## Probable aspartate--tRNA ligase, cytoplasmic (CTHT_0014660) in Chaetomium thermophilum

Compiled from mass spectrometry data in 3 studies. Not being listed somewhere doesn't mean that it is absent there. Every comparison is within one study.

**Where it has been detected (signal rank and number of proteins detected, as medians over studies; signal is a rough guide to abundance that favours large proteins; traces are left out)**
- mycelium — rank 250 of 3700 (1 study)
- cultured cells — rank 610 of 5000 (1 study)

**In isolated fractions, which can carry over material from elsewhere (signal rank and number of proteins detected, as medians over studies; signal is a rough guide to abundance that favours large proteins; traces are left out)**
- cultured cells, high-molecular-weight SEC fractions — rank 170 of 3000 (1 study)